PMR1 (Calcium-transporting ATPase 1), Saccharomyces cerevisiae [P13586]

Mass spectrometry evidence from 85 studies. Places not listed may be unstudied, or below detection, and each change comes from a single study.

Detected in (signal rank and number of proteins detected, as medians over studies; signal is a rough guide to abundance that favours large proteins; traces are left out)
• cultured cells | rank 1000 of 3200 (71 studies, middle half 830 to 1300)
• colonies | rank 960 of 2500 (1 study)
• meiotic cells | rank 1600 of 2600 (1 study)

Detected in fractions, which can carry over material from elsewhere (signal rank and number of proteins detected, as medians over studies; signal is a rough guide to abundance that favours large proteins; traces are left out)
• cultured cells, carbonate-washed membranes | rank 66 of 2900 (1 study)
• cultured cells, ER membranes, Elo3 immunoisolation | rank 66 of 2100 (1 study)
• cultured cells, crude membranes | rank 220 of 3500 (1 study)
• cultured cells, vacuolar membrane | rank 300 of 2600 (1 study)
• cultured cells, 24,000 g pellet | rank 370 of 3400 (1 study)
• cultured cells, ER membranes, Rtn1 immunoisolation | rank 270 of 1600 (1 study)
• cultured cells, insoluble fraction | rank 390 of 3000 (2 studies, 320 to 470)
• cultured cells, 12,000 g pellet | rank 430 of 3600 (1 study)
• cultured cells, 78,000 g pellet | rank 560 of 2800 (1 study)
• cultured cells, ribosomes | rank 500 of 1900 (1 study)
• cultured cells, 6,000 g pellet | rank 810 of 4000 (1 study)
• cultured cells, nucleus | rank 760 of 3400 (1 study)
• cultured cells, chromatin | rank 880 of 4300 (2 studies, 800 to 960)
• cultured cells, 1,000 g pellet | rank 1000 of 3900 (1 study)
• cultured cells, 3,000 g pellet | rank 1000 of 3900 (1 study)

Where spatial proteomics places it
• Golgi apparatus | yeast cells
• golgi apparatus | yeast cells

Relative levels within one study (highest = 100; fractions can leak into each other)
• fractions of cultured cells: carbonate-washed membranes 100, ER membranes, Rtn1 immunoisolation 85, crude membranes 45, whole 13
• fractions of cultured cells: 24,000 g pellet 100, 12,000 g pellet 95, 6,000 g pellet 58, 78,000 g pellet 48, down to cytosol 1

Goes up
• tunicamycin (4 h) vs untreated — wild-type Saccharomyces cerevisiae cells grown in SCD medium — 1.6-fold (n=4)
• 10 mM 3-AT (15 min) vs untreated, monosome fraction — sucrose gradient fractions of formaldehyde-crosslinked cytoplasmic extracts from Saccharomyces cerevisiae BY4741 cells — 14-fold (n=4)
• vps1 deletion vs wild type — vacuoles isolated from Saccharomyces cerevisiae cells — 2.7-fold (n=3)

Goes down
• two-compartment scale-down system with glucose gradients vs single well-mixed chemostat — glucose-limited chemostat cultures of Saccharomyces cerevisiae CEN.PK113-7D — 1.6-fold (n=18)
• 42 °C for 60 min vs 25 °C, wild type — Saccharomyces cerevisiae cells — 4.2-fold (n=3)
• Hsf1 depletion with Msn2/Msn4 deletion vs wild type, at 42 °C for 60 min — Saccharomyces cerevisiae cells — 8.2-fold (n=3)
• PMR1 deletion vs wild type — Saccharomyces cerevisiae cells grown on synthetic minimal glucose medium for 24 h — 2.1-fold (n=3)
• desiccated and rehydrated soluble fraction vs total lysate — clarified lysate of Saccharomyces cerevisiae BY4742 cells from log-phase culture — 2.5-fold (n=3)

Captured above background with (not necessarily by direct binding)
• His-Hsc82 pull-down vs untagged strain pull-down — cobalt-affinity pull-downs from UV-irradiated Saccharomyces cerevisiae W303 cells — 2-fold (n=3)
• ALFA-tagged Lcb1 pull-down vs untagged control pull-down — anti-ALFA pull-downs from Saccharomyces cerevisiae cells — 2.4-fold (n=3)
• V5-Pdr3 pull-down vs untagged control, both under import stress — anti-V5 pull-downs of V5-Pdr3 from W303 yeast cells vs anti-V5 pull-downs from W303 yeast cells (no V5 tag control) — 2.8-fold (n=2)

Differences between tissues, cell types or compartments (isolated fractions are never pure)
• Elo3-isolated ER membranes vs whole cell lysate — Saccharomyces cerevisiae cells expressing Elo3 bait grown in SCD complete medium — 13-fold higher (n=3)
• Rtn1-isolated ER membranes vs whole cell lysate — Saccharomyces cerevisiae cells expressing Rtn1 bait grown in SCD complete medium — 13-fold higher (n=3)